**Rattus norvegicus Frizzled-2 (Fzd2)**

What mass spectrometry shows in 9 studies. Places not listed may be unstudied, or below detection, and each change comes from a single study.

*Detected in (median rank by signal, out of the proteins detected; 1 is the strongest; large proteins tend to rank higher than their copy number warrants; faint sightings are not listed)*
- bone marrow mesenchymal stromal cells [no. 1800 of 7300 (1 study)]
- neurointermediate lobe of pituitary [no. 2900 of 7000 (1 study)]
- glomerulus [no. 2800 of 6200 (1 study)]
- atrial cardiomyocytes [no. 3000 of 4400 (1 study)]
- heart primordium [no. 4400 of 7200 (1 study)]
- hippocampus [no. 5400 of 8900 (2 studies, 4600 to 6200)]

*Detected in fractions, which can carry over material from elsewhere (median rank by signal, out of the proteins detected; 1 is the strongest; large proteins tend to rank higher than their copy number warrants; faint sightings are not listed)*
- L6 myoblasts, membranes [no. 800 of 6200 (1 study)]

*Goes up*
- hippocampus of 8.5-month-old male rats | NHE6 knockout vs wild type | 1.3-fold (n=7)
- neonatal rat ventricular myocytes in culture | Tbx18 transduction vs GFP transduction | 1.4-fold (n=5)

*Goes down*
- membrane-enriched fraction of rat L6 myoblast cell line differentiated into myotubes | 1 day of differentiation vs undifferentiated myoblasts | 1.4-fold (n=3)
- membrane-enriched fraction of rat L6 myoblast cell line differentiated into myotubes | 3 days of differentiation vs undifferentiated myoblasts | 2.3-fold (n=3)
- membrane-enriched fraction of rat L6 myoblast cell line differentiated into myotubes | 7-day myotubes vs undifferentiated myoblasts | 3.1-fold (n=3)